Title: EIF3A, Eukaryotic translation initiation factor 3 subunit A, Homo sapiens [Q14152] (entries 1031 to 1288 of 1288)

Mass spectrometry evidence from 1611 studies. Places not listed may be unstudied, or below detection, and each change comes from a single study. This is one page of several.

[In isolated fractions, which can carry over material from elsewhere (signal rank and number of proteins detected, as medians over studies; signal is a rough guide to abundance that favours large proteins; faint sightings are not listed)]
• H1299 cells, nuclear inclusions | no. 490 of 3300 (1 study)
• spinal cord, synaptoneurosomes | no. 640 of 5500 (1 study)
• COLO 205 cells, extracellular vesicles | no. 400 of 2100 (1 study)
• dental pulp stem cells, culture medium | no. 420 of 2300 (1 study)
• LoVo cells, extracellular vesicles | no. 390 of 2000 (1 study)
• vascular smooth muscle cells, extracellular vesicles | no. 550 of 3900 (1 study)
• circulating angiogenic cells, culture medium | no. 300 of 1100 (1 study)
• RS4;11 cells, cell surface | no. 460 of 2600 (1 study)
• JEG-3 cells, extracellular vesicles (Homo sapiens with Zika virus) | no. 370 of 1600 (1 study)
• BxPC-3 cells, extracellular vesicles (Homo sapiens with Rattus norvegicus) | no. 280 of 960 (1 study)
• HEK293 cells, nucleus | no. 320 of 1200 (1 study)
• liver, low-speed pellet | no. 560 of 3600 (1 study)
• BEL-1 cells, cell surface | no. 450 of 2300 (1 study)
• MDA-MB-231 cells, cytosol | no. 610 of 4200 (1 study)
• iPSC-derived cardiac fibroblast matrix, decellularized extracellular matrix | no. 720 of 5700 (1 study)
• HCC4018 cells, culture medium | no. 360 of 1500 (1 study)
• NCI-H358 tumoroids, extracellular matrix extract | no. 480 of 2500 (1 study)
• IMR-90 cells, insoluble fraction | no. 810 of 7300 (1 study)
• PC-3 cells, extracellular vesicles | no. 570 of 3600 (1 study)
• iPSC-derived motor neurons, synaptosomes | no. 550 of 3300 (1 study)
• MDA-MB-231 cells, nucleus | no. 650 of 4600 (1 study)
• KOPN-8 cells, cell surface | no. 450 of 2100 (1 study)
• retina, extracellular vesicles | no. 350 of 1300 (1 study)
• A549 cells, nucleus | no. 390 of 1500 (1 study)
• IMR-90 cells, soluble fraction | no. 860 of 7100 (1 study)
• U2OS cells, mitochondria-enriched membranes | no. 640 of 3900 (1 study)
• iPSC-derived astrocytes, extracellular vesicles (Homo sapiens with JC polyomavirus) | no. 620 of 3600 (1 study)
• virions (Human betaherpesvirus 5 with Homo sapiens) | no. 490 of 2300 (2 studies, 320 to 670)
• REH cells, cell surface | no. 490 of 2300 (1 study)
• adipocytes, mitochondria | no. 470 of 2000 (1 study)
• blood serum, depleted of abundant proteins | no. 360 of 1200 (1 study)
• HF-TERT fibroblasts, cell surface (Homo sapiens with human cytomegalovirus) | no. 430 of 1700 (1 study)
• ASC52telo cells, extracellular vesicles | no. 640 of 3700 (1 study)
• KE-37 cells, centrosomes | no. 580 of 3000 (1 study)
• U2OS cells, nucleus | no. 590 of 3100 (1 study)
• HEK293T cells, culture medium | no. 420 of 1600 (1 study)
• HCT116 cells, mitochondria | no. 560 of 2700 (1 study)
• HAP1 cells, nucleus | no. 490 of 2100 (1 study)
• cerebral cortex, synaptoneurosomes | no. 800 of 5400 (1 study)
• MDA-MB-231 cells, extracellular vesicles | no. 480 of 1900 (3 studies, 350 to 540)
• HT-29 cells, extracellular vesicles | no. 530 of 2300 (1 study)
• glioblastoma cells, mitochondria-associated membranes | no. 960 of 7500 (1 study)
• SUP-B15 cells, cell surface | no. 540 of 2300 (1 study)
• SH-SY5Y cells, mitochondria | no. 610 of 3000 (1 study)
• pancreatic cancer cell lines, cell surface | no. 680 of 3600 (1 study)
• Jurkat cells, SMA-resistant membranes | no. 440 of 1500 (1 study)
• MDA-MB-231 cells, membranes | no. 760 of 4300 (1 study)
• COLO 205 cells, culture medium | no. 550 of 2200 (1 study)
• SiHa cells, cytoplasm | no. 540 of 2200 (1 study)
• C91/PL cells, virions (Homo sapiens with Human T-lymphotropic virus 1) | no. 540 of 2100 (1 study)
• keratinocytes, culture medium | no. 480 of 1600 (1 study)
• NCCIT cells, membranes | no. 710 of 3400 (1 study)
• LoVo cells, culture medium | no. 570 of 2100 (1 study)
• SEM cells, cell surface | no. 610 of 2400 (1 study)
• pancreatic cancer cell lines, nucleus | no. 680 of 2800 (1 study)
• HEK293 cells, chromatin | no. 870 of 4500 (1 study)
• foreskin fibroblasts, nucleus | no. 880 of 4500 (1 study)
• TOM-1 cells, cell surface | no. 640 of 2300 (1 study)
• HEK293F cells, microsomes | no. 800 of 3500 (1 study)
• Caco-2 cells, culture medium | no. 630 of 2200 (1 study)
• breast adipose tissue, extracellular vesicles | no. 640 of 2300 (1 study)
• K562 cells, lysosomes | no. 840 of 3700 (1 study)
• iPSC-derived astrocytes, extracellular vesicles | no. 840 of 3600 (1 study)
• K562 cells, lysosomal insoluble fraction | no. 860 of 3600 (1 study)
• HEK293F cells, nucleus | no. 1000 of 5100 (1 study)
• A549 cells, early endosomes (Homo sapiens with Influenza A virus) | no. 1300 of 7400 (1 study)
• SW480 cells, culture medium | no. 910 of 3700 (2 studies, 400 to 1400)
• fetal cortex cerebroids, soluble ECM fraction | no. 800 of 2800 (1 study)
• angular gyrus, Sarkosyl-soluble fraction | no. 960 of 4000 (1 study)
• retinal pigment epithelium, mitochondria-enriched fraction | no. 1000 of 4100 (1 study)
• 16HBE14o- cells, microvesicles | no. 980 of 3800 (1 study)
• 16HBE14o- cells, microvesicles (Homo sapiens with Mycobacteroides abscessus) | no. 1100 of 4500 (1 study)
• NGP cells, plasma membrane | no. 1200 of 5500 (1 study)
• A549 cells, late endosomes (Homo sapiens with Influenza A virus) | no. 1500 of 7200 (1 study)
• HEK293 cells, mitochondria | no. 1600 of 6900 (3 studies, 930 to 1800)

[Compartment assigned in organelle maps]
• cytoplasm | MRC-5 cells, fibroblasts, HCT116 cells

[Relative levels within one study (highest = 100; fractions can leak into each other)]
• induced pluripotent stem cells 100, neural progenitor cells 54, cortical neurons 37
• MV4-11 cells 100, EOL-1 cells 100, MM6 cells 97, SET-2 cells 95, down to ME-1 cells 49
• PNT2 cells membranes 100, SK-BR-3 cells membranes 85, Caco-2 cells membranes 12
• PANC-1 cells 100, AsPC-1 cells 63, MIA PaCa-2 cells 63, SW1990 cells 60, down to HPAC cells 54
• PANC-1 cells 100, PANC-1 and stellate cell co-culture 74, pancreatic stellate cells 9
• PANC-1 cells 100, PANC-1 and stellate cell co-culture 91, pancreatic stellate cells 49
• bone marrow reticulocytes 100, reticulocytes 28
• fractions of neural stem cells: cytosol 100, whole 79, nucleus 34
• fractions of HEK293T cells: whole 100, microsomes 86, REEP5-positive ER membrane vesicles 52
• fractions of MDA-MB-231 cells: small extracellular vesicles 100, large extracellular vesicles 50, blebbisomes 45, motile vesicles 29

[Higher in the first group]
• primary B cells isolated from human peripheral blood and cultured | EBV infection (2 days) vs uninfected | 1.3x (n=3)
• human bone marrow reticulocytes vs human circulating reticulocytes isolated from peripheral blood | bone marrow (immature) reticulocytes vs circulating reticulocytes | 3.5x (n=4)
• culture medium of human HaCaT keratinocytes | IL-1β vs vehicle control | 1.7x (n=5)
• immature hepatocytes (day 16 of differentiation) derived from human embryonic stem cells | HNF4A DNA-binding domain deletion vs wild type, at day 16 | 1.9x (n=4)
• small extracellular vesicles from the supernatant of human iPSC-derived astrocytes | JC polyomavirus infection (day 14) vs mock infection | 1.6x (n=4)
• small extracellular vesicles from the supernatant of human iPSC-derived astrocytes | JC polyomavirus infection (day 21) vs mock infection | 1.7x (n=4)
• small extracellular vesicles from the supernatant of human iPSC-derived astrocytes | JC polyomavirus infection (day 28) vs mock infection | 2x (n=4)
• small extracellular vesicles from the supernatant of human iPSC-derived astrocytes | TNFα and IL-1β stimulation (14 days) vs unstimulated | 2.3x (n=5)
• formalin-fixed paraffin-embedded liver tissue from patients with hepatocellular carcinoma | lymphocyte-rich hepatocellular carcinoma vs adjacent normal tissue | 1.6x (n=13)
• surgically resected lung tissue from lung adenocarcinoma patients | lung adenocarcinoma vs matched adjacent normal lung | 2.2x (n=22)
• primary human myotubes differentiated in culture from skeletal muscle myoblasts in serum-free medium | day 10 vs day 1 of differentiation, without IGF1 | 1.6x (n=4)
• primary human myotubes differentiated in culture from skeletal muscle myoblasts in serum-free medium | day 10 vs day 1 of differentiation, with IGF1 | 1.7x (n=4)
• human induced pluripotent stem cell-derived retinal pigment epithelium monolayers | 12 h after enzymatic dissociation vs undissociated monolayer | 1.3x (n=3)
• human induced pluripotent stem cell-derived retinal pigment epithelium monolayers | 48 h after enzymatic dissociation vs undissociated monolayer | 1.4x (n=3)
• skin biopsies of human volunteers and psoriasis patients | psoriatic lesional skin vs healthy skin | 4.3x (n=5)
• skin biopsies of human volunteers and psoriasis patients | lesional vs normally looking skin of psoriasis patients | 4.2x (n=5)
• full-thickness skin biopsies from leg wounds of healthy older adults | 2 days after wounding vs 1 day after wounding | 1.3x (n=14)
• formalin-fixed paraffin-embedded testis biopsies from men with azoospermia | Sertoli cell only syndrome vs obstructive azoospermia with normal spermatogenesis | 1.7x (n=9)
• culture supernatant of human THP-1 cells | TNF plus cycloheximide (4 h) vs before treatment | 1.6x (n=4)
• culture supernatant of human THP-1 cells | TNF plus cycloheximide (24 h) vs before treatment | 1.5x (n=4)

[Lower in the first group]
• human A375 melanoma cells | vemurafenib (24 h) vs untreated | 1.5x (n=3)
• chronically stimulated human primary CD8+ T cells expanded in culture | TWS119 (7 µmol/L) vs DMSO | 1.5x (n=3)
• 10-week cortical organoids differentiated from human induced pluripotent stem cells vs human induced pluripotent stem cells (UCLiOO017-A-1 line) | cortical organoids (IDMA medium) vs undifferentiated iPSCs | 2.5x (n=3)
• 10-week cortical organoids differentiated from human induced pluripotent stem cells vs human induced pluripotent stem cells (UCLiOO017-A-1 line) | cortical organoids (BrainPhys medium) vs undifferentiated iPSCs | 3.8x (n=3)
• human neocortex-derived neuroepithelial stem cell cultures | 30 days of differentiation vs undifferentiated stem cells | 1.9x (n=3)
• human neocortex-derived neuroepithelial stem cell cultures | 60 days of differentiation vs undifferentiated stem cells | 1.8x (n=3)
• human neocortex-derived neuroepithelial stem cell cultures | 90 days of differentiation vs undifferentiated stem cells | 2.1x (n=3)
• human neocortex-derived neuroepithelial stem cell cultures | 120 days of differentiation vs undifferentiated stem cells | 2.4x (n=2)
• conditioned medium of human DiFi colorectal cancer cells | 3D bioreactor vs 2D plate culture, supermeres | quantified only in Supermere 2D (n=3)
• nuclear fraction of primary human foreskin fibroblasts | HSV-1 RF (3 h) vs mock | 1.8x (n=3)
• culture medium of human HaCaT keratinocytes | V8 protease (24 h) vs vehicle control | 1.7x (n=5)
• human HEK293 cells | MRPS27 knockout vs wild type | 1.5x (n=4)
• human HEK293T cells | cysteine-free medium vs complete medium (24 h) | 2.1x (n=4)
• human induced pluripotent stem cells undergoing hepatogenic differentiation | day 12 of hepatogenic differentiation vs day 0 undifferentiated | 2.1x (n=4)
• human induced pluripotent stem cells undergoing hepatogenic differentiation | day 12 of HC3X differentiation vs day 0 undifferentiated | 2.3x (n=4)
• human induced pluripotent stem cells undergoing hepatogenic differentiation | day 20 of HC3X differentiation vs day 0 undifferentiated | 2.3x (n=4)
• human HT-29 colorectal adenocarcinoma cells | 50 µM mitragynine (24 h) vs DMSO vehicle | 1.5x (n=5)
• polysomes isolated from human Huh7 cells | poliovirus (3 h) vs mock | 3.1x (n=3)
• human imBMEP-A immortalized bone marrow erythroid progenitor cells | day 7 vs day 0 of differentiation | 1.6x (n=8)
• induced hepatocytes differentiated from human iPSCs in culture vs human induced pluripotent stem cells | induced hepatocytes vs iPSCs, both control | 1.7x (n=5)
• human hiPSC-derived Ngn2-induced neurons vs human hiPSCs | Ngn2-induced neurons (18 days) vs hiPSCs | 2.2x (n=2)
• human iPSC-derived NGN2-induced glutamatergic neurons | differentiation time point 10 vs time point 1 | 2.2x (n=2)
• H9 human embryonic stem cells differentiating into induced neurons by NGN2 induction | day 1 vs day 0 of neuronal differentiation | 1.7x (n=2)
• H9 human embryonic stem cells differentiating into induced neurons by NGN2 induction | day 2 vs day 0 of neuronal differentiation | 1.9x (n=2)
• H9 human embryonic stem cells differentiating into induced neurons by NGN2 induction | day 4 vs day 0 of neuronal differentiation | 2.2x (n=2)
• H9 human embryonic stem cells differentiating into induced neurons by NGN2 induction | day 6 vs day 0 of neuronal differentiation | 2.4x (n=2); this study has 3 more such comparisons
• human iPSC-derived NGN2-induced glial-free excitatory neurons (igNeurons) differentiated from iPSCs | 9 days of differentiation vs undifferentiated iPSCs | 2.2x (n=3)
• human iPSC-derived NGN2-induced glial-free excitatory neurons (igNeurons) differentiated from iPSCs | day 40 neurons vs undifferentiated iPSCs | 3.4x (n=3)
• human iPSC-derived cells carrying doxycycline-inducible NGN2, cultured feeder-free | day 7 of neuronal induction vs undifferentiated iPSCs | 1.8x (n=3)
• human iPSC-derived cells carrying doxycycline-inducible NGN2, cultured feeder-free | day 14 of neuronal induction vs undifferentiated iPSCs | 2.2x (n=3)
• human iPSC-derived cardiomyocytes | day 60 vs day 5 of maturation, wild type | 2.2x (n=3)
• human KOLF2.1J iPSCs differentiated into neurons in culture | day 7 of neuronal differentiation vs undifferentiated iPSCs | 2x (n=5)
• human KOLF2.1J iPSCs differentiated into neurons in culture | day 10 of neuronal differentiation vs undifferentiated iPSCs | 2.6x (n=5)
• human KOLF2.1J iPSCs differentiated into neurons in culture | day 14 of neuronal differentiation vs undifferentiated iPSCs | 3x (n=5)
• human KOLF2.1J iPSCs differentiated into neurons in culture | day 21 of neuronal differentiation vs undifferentiated iPSCs | 3.1x (n=5)
• human KOLF2.1J iPSCs differentiated into neurons in culture | day 28 of neuronal differentiation vs undifferentiated iPSCs | 3.2x (n=5)
• human Ff-I01 iPSCs differentiated into hepatocyte-like cells in 2D culture | day 7 of differentiation vs day 0 iPSCs | 1.7x (n=3)
• human Ff-I01 iPSCs differentiated into hepatocyte-like cells in 2D culture | day 9 of differentiation vs day 0 iPSCs | 1.5x (n=3)
• human Ff-I01 iPSCs differentiated into hepatocyte-like cells in 2D culture | day 11 of differentiation vs day 0 iPSCs | 1.5x (n=3)
• human Ff-I01 iPSCs differentiated into hepatocyte-like cells in 2D culture | day 13 of differentiation vs day 0 iPSCs | 1.7x (n=3)
• human Ff-I01 iPSCs differentiated into hepatocyte-like cells in 2D culture | day 17 of differentiation vs day 0 iPSCs | 1.9x (n=2)
• human K562 cells with SNORD127 gene inactivated | PMA vs untreated, in SNORD127-inactivated cells | 1.6x (n=3)
• immortalized human KM155C25 skeletal muscle satellite cells | differentiation day 3 (72 h) vs proliferating myoblasts (day -1) | 1.4x (n=3)
• immortalized human KM155C25 skeletal muscle satellite cells | differentiation day 4 (96 h) vs proliferating myoblasts (day -1) | 1.5x (n=3)
• RNA-crosslinked protein interphase (OOPS) from human KU812 cells | RUNX1 depletion vs control | 1.7x (n=3)
• human LUHMES cells differentiated towards neurons in culture | day 15 of differentiation vs day 0, wild type | 1.8x (n=3)
• human MDA-MB-231 breast cancer cells | CD44 siRNA knockdown vs control | 1.4x (n=3)
• human MDA-MB-231 breast cancer cells | palbociclib (7 days) vs DMSO, in serum-containing medium | 1.5x (n=2)
• human MOLM-14 acute myeloid leukemia cells | 100 nM crenolanib vs DMSO control | 1.3x (n=3)
• human MOLM-14 acute myeloid leukemia cells | crenolanib plus HPI-1 combination vs DMSO control | 1.3x (n=3)
• human iPSC-derived patterned motor neurons | differentiation time point 10 vs time point 1 | 2.2x (n=2)
• neural progenitor cells differentiated from human induced pluripotent stem cells vs human induced pluripotent stem cells | neural progenitor cells vs pluripotent stem cells | 1.7x (n=6)
• 3D neural stem cell spheroids derived from human SBAD2 iPSCs by neural induction vs human SBAD2 induced pluripotent stem cells | day 21 neural stem cells vs day 0 iPSCs | 1.5x (n=5)
• formalin-fixed paraffin-embedded pancreas tissue from people | pancreatic ductal adenocarcinoma vs normal | 1.6x (n=9)
• human PaTu-8902 pancreatic cancer cells | 5 uM brequinar (7 days) vs DMSO | 1.5x (n=3)
• human ReNcell neural stem cells differentiated into neurons | day 3 vs day 0 of neuronal induction, 2D culture | 1.3x (n=2)
• human ReNcell neural stem cells differentiated into neurons | day 8 vs day 0 of neuronal induction, 2D culture | 1.5x (n=2)
• human ReNcell neural stem cells differentiated into neurons | day 18 vs day 0 of neuronal induction, 2D culture | 1.6x (n=2)
• human ReNcell neural stem cells differentiated into neurons | day 8 vs day 0 of neuronal induction, 3D culture | 1.4x (n=2)
• human ReNcell neural stem cells differentiated into neurons | day 18 vs day 0 of neuronal induction, 3D culture | 1.5x (n=2)
• human SH-SY5Y neuroblastoma cells | differentiated vs undifferentiated, wild type | 1.6x (n=3)
• human SH-SY5Y neuroblastoma cells infected with Trypanosoma cruzi | ST8Sia2 siRNA silencing vs transfection reagent alone, both infected with T. cruzi | 2.4x (n=3)
• human SH-SY5Y neuroblastoma cells | retinoic acid in 10% FBS for 6 days vs undifferentiated | 1.6x (n=3)
• human SH-SY5Y neuroblastoma cells | retinoic acid in 3% FBS for 6 days vs undifferentiated | 1.5x (n=3)
• sonicate fluid from arthroplasty components removed at revision surgery from people | periprosthetic joint infection vs non-infectious arthroplasty failure | 1.8x (n=24)
• human SW620 colorectal cancer cells | oxaliplatin vs untreated, both with OGT knockdown | 1.8x (n=3)
• undifferentiated human THP-1 monocytic cells | 20 nm ammonium gold nanoparticles (15 µg/mL, 24 h) vs untreated | 1.7x (n=3)
• chromatin fraction of human U2OS cells | H2O2 (60 min) vs untreated | 1.9x (n=4)
• human U937 promonocytic cells | DON vs untreated | 1.4x (n=3)
• human U937 promonocytic cells | DON plus prostratin vs untreated | 1.4x (n=3)
• decalcified lumbar vertebral cancellous bone from human cadavers | osteoblastic vs osteolytic prostate cancer bone metastasis | 2.3x (n=14)

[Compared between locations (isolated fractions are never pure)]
• Homo sapiens cardiac progenitor cells extracellular vesicles | P1 subpopulation vs unfractionated bulk sEVs | 2.1x lower (n=4)
• Homo sapiens CD4+ T cells | nucleus vs cytosol, resting cells | 3.6x lower (n=3)
• Homo sapiens CD4+ T cells | membrane/organelle fraction vs cytosol, resting cells | 2.9x lower (n=3)
• conditioned medium of human DiFi colorectal cancer cells | supermeres vs extracellular vesicle pellet, 2D culture | 2.9x lower (n=3)
• conditioned medium of human DiFi colorectal cancer cells | supermeres vs extracellular vesicle pellet, 3D culture | quantified only in EV pellet 3D (n=3)
• laser-capture microdissected formalin-fixed lung tissue from humans | fibroblastic foci vs IPF alveoli | 1.5x lower (n=12)
• Homo sapiens HEK293F cells | nuclear fraction vs cytoplasmic fraction | 4.1x lower (n=4)
• Homo sapiens | low-density vs normal-density neutrophils, both from G-CSF-treated donors | 1.5x higher (n=6)
• Homo sapiens | MCF-7 vs HEK293 cells | 1.7x lower (n=3)
• extracellular vesicles from human MDA-MB-231 breast cancer cells | MoVes vs small EVs | 3.2x lower (n=3)
• human neural stem cells | nucleus vs whole cell input | 2.3x lower (n=4)
• human neural stem cells | nucleus vs cytosol | 3x lower (n=4)
• Homo sapiens | stroma vs tumor epithelium | 1.6x lower (n=15)
• Homo sapiens | SCC-25 cells vs HSC-6 cells | 1.7x higher (n=3)
• human SW480 colorectal cancer cells | small extracellular vesicles vs cell lysate | 12x lower (n=3)
• human SW480 colorectal cancer cells | large extracellular vesicles vs cell lysate | 7.9x lower (n=3)
• human SW620 colorectal cancer cells | small extracellular vesicles vs cell lysate | 78x lower (n=3)
• human SW620 colorectal cancer cells | large extracellular vesicles vs cell lysate | 23x lower (n=3)

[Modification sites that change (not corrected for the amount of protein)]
• K285 ubiquitylation (GlyGly on lysine) (Q14152): left atrial appendage tissue of patients undergoing cardiac valve surgery | atrial fibrillation vs sinus rhythm | 1.6x higher (n=3)
• K351 GlyGly(K) remnant of ubiquitin and ISG15 conjugation (Q14152): lipid droplets isolated from oleic acid-treated, Mycobacterium tuberculosis-infected human THP-1 macrophages | ISG15 knockdown vs control | 3.9x lower (n=3)
• K45 acetylation (Q14152): human HAP1 cells | HDAC3 knockout with catalytically inactive HDAC3 vs wild type | 1.4x lower (n=3)
• K679 acetylation (Q14152): human HAP1 cells | HDAC3 knockout with catalytically inactive HDAC3 vs wild type | 1.7x lower (n=3)
• K742 acetylation (Q14152): human HAP1 cells | HDAC3 knockout with catalytically inactive HDAC3 vs wild type | 1.7x lower (n=3)
• K775 ubiquitination (diGly remnant on lysine) (Q14152): human SH-SY5Y cells | CCNF knockout vs wild type | 1.5x higher (n=4)
• K810 acetylation (Q14152): human HAP1 cells | HDAC3 knockout with catalytically inactive HDAC3 vs wild type | 1.7x lower (n=3)
• S1028 phosphorylation (Q14152): human HaCaT cells | 10% serum (10 min) vs untreated | 5.6x higher (n=4)
• S1028 phosphorylation (Q14152): human Jurkat T cells | activation for 6 h vs unstimulated | 1.7x higher (n=3)
• S1028 phosphorylation (Q14152): human PANC-1 pancreatic carcinoma cells | vvDD-IL2 vaccinia virus infection vs mock | 1.5x higher (n=4)
• S1028 phosphorylation (Q14152): human retinal pigment epithelial cells | okadaic acid vs untreated | 4.1x higher (n=3)
• S1059 phosphorylation (Q14152): human PANC-1 pancreatic carcinoma cells | vvDD-IL2 vaccinia virus infection vs mock | 2.6x higher (n=4)
• S1188 phosphorylation (Q14152): human A549 cells | HBSS starvation (1 h) vs fed DMEM | 2x lower (n=6)
• S1188 phosphorylation (Q14152): human DLD-1 cells | 10% serum (10 min) vs untreated | 1.7x lower (n=4)
• S1188 phosphorylation (Q14152): human HaCaT cells | 10% serum (10 min) vs untreated | 2.1x lower (n=4)
• S1188 phosphorylation (Q14152): human MCF7 breast cancer cells | long-term oestrogen deprivation (LTED) vs estradiol-supplemented wild type | 2.8x higher (n=3)
• S1188 phosphorylation (Q14152): human retinal pigment epithelial cells | okadaic acid vs untreated | 1.7x higher (n=3)
• S1188 phosphorylation (Q14152): human WTC11 induced pluripotent stem cells in pluripotency medium | hypertonic shock for 5 min vs untreated control | 6.7x lower (n=4)
• S1198 phosphorylation (Q14152): human BL-2 Burkitt lymphoma cells | 30 min anti-IgM stimulation vs unstimulated, both with DMSO solvent | 1.4x higher (n=2)
• S1198 phosphorylation (Q14152): human HaCaT cells | 10% serum (10 min) vs untreated | 23x lower (n=4)
• S1256 phosphorylation (Q14152): human PANC-1 pancreatic carcinoma cells | vvDD-IL2 vaccinia virus infection vs mock | 1.9x higher (n=4)
• S1258 phosphorylation (Q14152): human PANC-1 pancreatic carcinoma cells | vvDD-IL2 vaccinia virus infection vs mock | 1.4x higher (n=4)
• S1336 phosphorylation (Q14152): human PANC-1 pancreatic carcinoma cells | vvDD-IL2 vaccinia virus infection vs mock | 1.4x higher (n=4)
• S1364 phosphorylation (Q14152): human RPE1 epithelial cells | DYRK1B-SFB overexpression (doxycycline, 36 h) vs DYRK1B control line | 2.5x higher (n=2)
• S225 phosphorylation (Q14152): human SU-DHL-4 cells | additional 10% serum (10 min) vs untreated | 3.3x lower (n=4)
• S584 phosphorylation (Q14152): human BL-2 Burkitt lymphoma cells | rapamycin vs DMSO, both with anti-IgM | 6x lower (n=2)
• S584 phosphorylation (Q14152): human NCI-H358 lung cancer cells | MRTX1257 (24 h) vs DMSO | 1.7x lower (n=4)
• S584 phosphorylation (Q14152): human HaCaT cells | 10% serum (10 min) vs untreated | 6.9x higher (n=4)
• S584 phosphorylation (Q14152): human HCT116 cells | Salmonella infection (2 h) vs uninfected | 1.7x lower (n=3)
• S584 phosphorylation (Q14152): human HCT116 cells | Salmonella infection for 2 h vs 30 min | 2.1x lower (n=3)
• S584 phosphorylation (Q14152): human foreskin fibroblast HFF-1 cells | monkeypox virus infection (24 h) vs mock | quantified only in MPXV 24 h (n=5)
• S584 phosphorylation (Q14152): human OVCAR5 ovarian cancer cells | cisplatin for 24 h vs untreated, V5-CT45 cells | quantified only in CT45 untreated (n=4)
• S584 phosphorylation (Q14152): human retinal pigment epithelial cells | USP7 inhibitor (2 h) vs untreated | 1.5x lower (n=3)
• S584 phosphorylation (Q14152): human retinal pigment epithelial cells | USP7 inhibitor (4 h) vs untreated | 1.5x lower (n=2)
• S584 phosphorylation (Q14152): human retinal pigment epithelial cells | okadaic acid vs untreated | 3.4x higher (n=3)
• S584 phosphorylation (Q14152): human RPE1 epithelial cells | DYRK1B-SFB overexpression (doxycycline, 36 h) vs DYRK1B control line | 2.3x higher (n=2)
• S584 phosphorylation (Q14152): human RPE-1 retinal pigment epithelial cells | DYRK1A(WT)-SFB overexpression vs parental | 1.4x higher (n=4)
• S584 phosphorylation (Q14152): differentiated human SGBS adipocytes at day 12 | 2 µM rosiglitazone vs solvent control | 4.1x higher (n=4)
• S584 phosphorylation (Q14152): human SW-480 colorectal adenocarcinoma cells | LB-100 (4 µM, 12 h) vs untreated | 2x higher (n=4)
• S881 phosphorylation (Q14152): human HaCaT cells | 10% serum (10 min) vs untreated | 44x higher (n=4)
• S881 phosphorylation (Q14152): human Jurkat T cells | activation for 15 min vs unstimulated | 3.2x lower (n=3)
• S881 phosphorylation (Q14152): human Jurkat T cells | activation for 18 h vs unstimulated | 2x higher (n=3)
• S881 phosphorylation (Q14152): human PANC-1 pancreatic carcinoma cells | vvDD-IL2 vaccinia virus infection vs mock | 1.6x higher (n=4)
• S881 phosphorylation (Q14152): human retinal pigment epithelial cells | USP7 inhibitor (2 h) vs untreated | 1.8x lower (n=3)
• S881 phosphorylation (Q14152): human retinal pigment epithelial cells | USP7 inhibitor (4 h) vs untreated | 1.6x lower (n=2)
• S881 phosphorylation (Q14152): human RMS559 rhabdomyosarcoma cells (FGFR4 V550L) | LY2874455 (100 nM) vs FGF1 (100 ng/ml) | 3.4x lower (n=3)
• S881 phosphorylation (Q14152): human RPE1 epithelial cells | DYRK1B-SFB overexpression (doxycycline, 36 h) vs DYRK1B control line | 1.3x lower (n=2)
• S881 phosphorylation (Q14152): human SW-480 colorectal adenocarcinoma cells | LB-100 (4 µM, 12 h) vs untreated | 2.2x lower (n=4)
• S882 phosphorylation (Q14152): human A549 cells | HBSS starvation (1 h) vs fed DMEM | 2.1x lower (n=6)
• S882 phosphorylation (Q14152): human Jurkat T cells | activation for 6 h vs unstimulated | 3.3x lower (n=3)
• S882 phosphorylation (Q14152): human MCF-7 breast cancer cells | FGF4 (1 h) vs untreated | 1.8x higher (n=3)
• S882 phosphorylation (Q14152): human retinal pigment epithelial cells | okadaic acid vs untreated | 3.4x higher (n=3)
• S882 phosphorylation (Q14152): differentiated human SGBS adipocytes at day 12 | 2 µM rosiglitazone vs solvent control | quantified only in solvent (n=4)
• S882 phosphorylation (Q14152): differentiated human SGBS adipocytes at day 12 vs human SGBS preadipocytes | differentiated adipocytes (solvent) vs preadipocytes | 14x lower (n=4)
• S884 phosphorylation (Q14152): human PANC-1 pancreatic carcinoma cells | vvDD-IL2 vaccinia virus infection vs mock | 1.9x higher (n=4)
• S895 phosphorylation (Q14152): human PANC-1 pancreatic carcinoma cells | vvDD-IL2 vaccinia virus infection vs mock | 1.7x higher (n=4)
• S978 phosphorylation (Q14152): human retinal pigment epithelial cells | okadaic acid vs untreated | 2.9x higher (n=3)
• S988 phosphorylation (Q14152): human retinal pigment epithelial cells | okadaic acid vs untreated | 2.3x higher (n=3)
• T574 phosphorylation (Q14152): human BL-2 Burkitt lymphoma cells | 30 min anti-IgM stimulation vs unstimulated, both with DMSO solvent | 1.9x higher (n=2)
• T898 phosphorylation (Q14152): human retinal pigment epithelial cells | okadaic acid vs untreated | 3.7x higher (n=3)
• Y4 phosphorylation (Q14152): human BL-2 Burkitt lymphoma cells | 30 min anti-IgM stimulation vs unstimulated, both with DMSO solvent | 2.4x higher (n=2)
• Y72 phosphorylation (Q14152): human K562 chronic myeloid leukemia cells and their imatinib-resistant derivative ImR | imatinib-resistant ImR vs parental K562, both drug-free | 2.6x higher (n=4)
• Y844 phosphorylation (Q14152): human BL-2 Burkitt lymphoma cells | 30 min anti-IgM stimulation vs unstimulated, both with DMSO solvent | 1.9x higher (n=2)